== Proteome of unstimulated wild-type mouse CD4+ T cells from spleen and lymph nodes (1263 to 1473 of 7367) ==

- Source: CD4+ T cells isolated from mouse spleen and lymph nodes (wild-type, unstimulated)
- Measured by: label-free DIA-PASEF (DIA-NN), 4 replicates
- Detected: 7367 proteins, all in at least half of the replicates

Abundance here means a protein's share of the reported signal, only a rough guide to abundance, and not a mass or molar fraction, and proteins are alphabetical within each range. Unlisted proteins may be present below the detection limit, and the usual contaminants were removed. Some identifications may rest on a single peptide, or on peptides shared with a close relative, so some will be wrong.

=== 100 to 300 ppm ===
- Aars1 Alanine--tRNA ligase, cytoplasmic
- Acaa1a 3-ketoacyl-CoA thiolase A, peroxisomal
- Acap1 Arf-GAP with coiled-coil, ANK repeat and PH domain-containing protein 1
- Acly ATP-citrate synthase
- Actr1a Alpha-centractin
- Adpgk ADP-dependent glucokinase
- Ahctf1 Protein ELYS
- Ak3 GTP:AMP phosphotransferase AK3, mitochondrial
- Ankrd44 Serine/threonine-protein phosphatase 6 regulatory ankyrin repeat subunit B
- Ap2b1 AP-2 complex subunit beta
- Arhgef2 Rho guanine nucleotide exchange factor 2
- Arid1a AT-rich interactive domain-containing protein 1A
- Arl6ip6 ADP-ribosylation factor-like protein 6-interacting protein 6
- Armc10 Armadillo repeat-containing protein 10
- Arpp19 cAMP-regulated phosphoprotein 19
- Atad1 Outer mitochondrial transmembrane helix translocase
- Atxn2l Ataxin-2-like protein
- Bcl2l13 Bcl-2-like protein 13
- Bdh1 D-beta-hydroxybutyrate dehydrogenase, mitochondrial
- Bphl Serine hydrolase BPHL
- Bri3bp BRI3-binding protein
- Bsg Basigin
- Btf3 Transcription factor BTF3
- Calm3 Calmodulin-3
- Cd2ap CD2-associated protein
- Cdk5rap3 CDK5 regulatory subunit-associated protein 3
- Cdkn2c Cyclin-dependent kinase 4 inhibitor C
- Cep97 Centrosomal protein of 97 kDa
- Cept1 Choline/ethanolaminephosphotransferase 1
- Cfl2 Cofilin-2
- Clint1 Clathrin interactor 1
- Cmtr1 Cap-specific mRNA (nucleoside-2'-O-)-methyltransferase 1
- Cnpy2 Protein canopy homolog 2
- Cope Coatomer subunit epsilon
- Cops3 COP9 signalosome complex subunit 3
- Cops6 COP9 signalosome complex subunit 6
- Cpsf7 Cleavage and polyadenylation specificity factor subunit 7
- Cr1l Complement component receptor 1-like protein
- Csde1 Cold shock domain-containing protein E1
- Cstf1 Cleavage stimulation factor subunit 1
- Cstf2 Cleavage stimulation factor subunit 2
- Cstf3 Cleavage stimulation factor subunit 3
- Ctsc Dipeptidyl peptidase 1
- Ctsz Cathepsin Z
- Cyb5b Cytochrome b5 type B
- Ddias DNA damage-induced apoptosis suppressor protein
- Ddx19a ATP-dependent RNA helicase DDX19A
- Dhrs1 Dehydrogenase/reductase SDR family member 1
- Dnajc3 DnaJ homolog subfamily C member 3
- Dnajc7 DnaJ homolog subfamily C member 7
- Dnpep Aspartyl aminopeptidase
- Dok2 Docking protein 2
- Dpf2 Zinc finger protein ubi-d4
- Drap1 Dr1-associated corepressor
- Dsp Desmoplakin
- Dync1li1 Cytoplasmic dynein 1 light intermediate chain 1
- Eefsec Selenocysteine-specific elongation factor
- Eif4g2 Eukaryotic translation initiation factor 4 gamma 2
- Emd Emerin
- Exosc4 Exosome complex component RRP41
- Exosc6 Exosome complex component MTR3
- Exosc8 Exosome complex component RRP43
- FAM120A Constitutive coactivator of PPAR-gamma-like protein 1
- Fam50a Protein FAM50A
- Fhl1 Four and a half LIM domains protein 1
- Fnbp1 Formin-binding protein 1
- Fryl FRY-like transcription coactivator
- Galm Galactose mutarotase
- Gbp8 Guanylate-binding protein 8
- Get3 ATPase GET3
- Gfus GDP-L-fucose synthase
- Gimap1 GTPase IMAP family member 1
- Gm49416 Predicted gene, 49416
- Gpd1l Glycerol-3-phosphate dehydrogenase 1-like protein
- Gpx4 Phospholipid hydroperoxide glutathione peroxidase GPX4
- Grk2 Beta-adrenergic receptor kinase 1
- Gtf2i General transcription factor II-I
- Gtpbp1 GTP-binding protein 1
- Hibch 3-hydroxyisobutyryl-CoA hydrolase, mitochondrial
- Idh3g Isocitrate dehydrogenase [NAD] subunit gamma 1, mitochondrial
- Igkc Immunoglobulin kappa constant
- Iglv1 Immunoglobulin lambda variable 1
- Ilkap Integrin-linked kinase-associated serine/threonine phosphatase 2C
- Inpp1 Inositol polyphosphate 1-phosphatase
- Isoc1 Isochorismatase domain-containing protein 1
- Isyna1 Inositol-3-phosphate synthase 1
- Jchain Immunoglobulin J chain
- Kif2a Kinesin-like protein KIF2A
- Kif5b Kinesin-1 heavy chain
- Lap3 Cytosol aminopeptidase
- Larp1 La-related protein 1
- Lman1 Protein ERGIC-53
- Lsm7 U6 snRNA-associated Sm-like protein LSm7
- Lzic Protein LZIC
- Map1s Microtubule-associated protein 1S
- Mars1 Methionine--tRNA ligase, cytoplasmic
- Mcmbp Mini-chromosome maintenance complex-binding protein
- Metap2 Methionine aminopeptidase 2
- Mki67 Proliferation marker protein Ki-67
- Mpc2 Mitochondrial pyruvate carrier 2
- Mrpl12 Large ribosomal subunit protein bL12m
- Mrto4 mRNA turnover protein 4 homolog
- Mtch2 Mitochondrial carrier homolog 2
- Mtco1 Cytochrome c oxidase subunit 1
- Nat10 RNA cytidine acetyltransferase
- Nck1 SH2/SH3 adapter protein Nck1
- Ndufs6 NADH dehydrogenase [ubiquinone] iron-sulfur protein 6, mitochondrial
- Ndufs7 NADH dehydrogenase [ubiquinone] iron-sulfur protein 7, mitochondrial
- Ndufs8 NADH dehydrogenase [ubiquinone] iron-sulfur protein 8, mitochondrial
- Nfyc Nuclear transcription factor Y subunit gamma
- Nmi N-myc-interactor
- Nol11 Nucleolar protein 11
- Nolc1 Nucleolar and coiled-body phosphoprotein 1
- Nrf1 Nuclear respiratory factor 1
- Nsun2 RNA cytosine C(5)-methyltransferase NSUN2
- Nucb1 Nucleobindin-1
- Nudt3 Diphosphoinositol polyphosphate phosphohydrolase 1
- Nup214 Nuclear pore complex protein Nup214
- Pacs1 Phosphofurin acidic cluster sorting protein 1
- Pacsin1 Protein kinase C and casein kinase substrate in neurons protein 1
- Pafah1b2 Platelet-activating factor acetylhydrolase IB subunit alpha2
- Pcmt1 Protein-L-isoaspartate(D-aspartate) O-methyltransferase
- Pdcd4 Programmed cell death protein 4
- Pdk1 [Pyruvate dehydrogenase (acetyl-transferring)] kinase isozyme 1, mitochondrial
- Pdxk Pyridoxal kinase
- Pfdn2 Prefoldin subunit 2
- Phf6 PHD finger protein 6
- Phpt1 14 kDa phosphohistidine phosphatase
- Pik3cd Phosphatidylinositol 4,5-bisphosphate 3-kinase catalytic subunit delta isoform
- Pno1 RNA-binding protein PNO1
- Ppp2ca Serine/threonine-protein phosphatase 2A catalytic subunit alpha isoform
- Ppp5c Serine/threonine-protein phosphatase 5
- Prep Prolyl endopeptidase
- Prkcq Protein kinase C theta type
- Prrc2c Protein PRRC2C
- Psat1 Phosphoserine aminotransferase
- Psma2 Proteasome subunit alpha type-2
- Psmd13 26S proteasome non-ATPase regulatory subunit 13
- Pts 6-pyruvoyl tetrahydrobiopterin synthase
- Puf60 Poly(U)-binding-splicing factor PUF60
- Pura Transcriptional activator protein Pur-alpha
- Pygb Glycogen phosphorylase, brain form
- Qars1 Glutamine--tRNA ligase
- Rab18 Ras-related protein Rab-18
- Rab6a Ras-related protein Rab-6A
- Rab8b Ras-related protein Rab-8B
- Ranbp2 E3 SUMO-protein ligase RanBP2
- Rbbp4 Histone-binding protein RBBP4
- Rbm12 RNA-binding protein 12
- Rela Transcription factor p65
- Rgs10 Regulator of G-protein signaling 10
- Riox2 Ribosomal oxygenase 2
- Rpl22l1 Ribosomal protein eL22-like 1
- Rpl24 Large ribosomal subunit protein eL24
- Rpl9 Large ribosomal subunit protein uL6
- S100a11 Protein S100-A11
- Sbds Ribosome maturation protein SBDS
- Sec23b Protein transport protein Sec23B
- Sec24c Sec24-related gene family, member C (S. cerevisiae)
- Sec62 Translocation protein SEC62
- Sf3b6 Splicing factor 3B subunit 6
- Sfxn1 Sideroflexin-1
- Sh3bgrl Adapter Sh3bgrl
- Sh3gl1 Endophilin-A2
- Sin3a Paired amphipathic helix protein Sin3a
- Sirt7 NAD-dependent protein deacetylase sirtuin-7
- Sit1 Signaling threshold-regulating transmembrane adapter 1
- Slc25a20 Mitochondrial carnitine/acylcarnitine carrier protein
- Slc44a2 Choline transporter-like protein 2
- Slfn1 Schlafen family member 1
- Smarce1 SWI/SNF-related matrix-associated actin-dependent regulator of chromatin subfamily E member 1
- Smndc1 Survival of motor neuron-related-splicing factor 30
- Smu1 WD40 repeat-containing protein SMU1
- Snrpe Small nuclear ribonucleoprotein E
- Spcs3 Signal peptidase complex subunit 3
- Srp54 Signal recognition particle subunit SRP54
- Srp72 Signal recognition particle subunit SRP72
- Srpk1 SRSF protein kinase 1
- Srsf9 Serine/arginine-rich splicing factor 9
- Stat3 Signal transducer and activator of transcription 3
- Stk17b Serine/threonine-protein kinase 17B
- Stn1 CST complex subunit STN1
- Stoml2 Stomatin-like protein 2, mitochondrial
- Surf4 Surfeit locus protein 4
- Syngr2 Synaptogyrin-2
- Tgm2 Protein-glutamine gamma-glutamyltransferase 2
- Tmed5 Transmembrane emp24 domain-containing protein 5
- Tnfaip8l2 Tumor necrosis factor alpha-induced protein 8-like protein 2
- Tomm70 Mitochondrial import receptor subunit TOM70
- Tpp2 Tripeptidyl-peptidase 2
- Trap1 Heat shock protein 75 kDa, mitochondrial
- Trip12 E3 ubiquitin-protein ligase TRIP12
- Ttll12 Tubulin--tyrosine ligase-like protein 12
- Txnrd1 Thioredoxin reductase 1, cytoplasmic
- U2af2 Splicing factor U2AF 65 kDa subunit
- Uba7 Ubiquitin-like modifier-activating enzyme 7
- Ubl5 Ubiquitin-like protein 5
- Ubqln2 Ubiquilin-2
- Uchl5 Ubiquitin carboxyl-terminal hydrolase isozyme L5
- Vps26b Vacuolar protein sorting-associated protein 26B
- Vrk3 Serine/threonine-protein kinase VRK3
- Vsir V-type immunoglobulin domain-containing suppressor of T-cell activation
- Xrcc6 X-ray repair cross-complementing protein 6
- Zc3h18 Zinc finger CCCH domain-containing protein 18
- Zc3hav1 Zinc finger CCCH-type antiviral protein 1
- Zcchc8 Zinc finger CCHC domain-containing protein 8
- Zmpste24 CAAX prenyl protease 1 homolog
- Znf512 Zinc finger protein 512
- Znf592 Zinc finger protein 592
- Znf593 Zinc finger protein 593
- Zranb2 Zinc finger Ran-binding domain-containing protein 2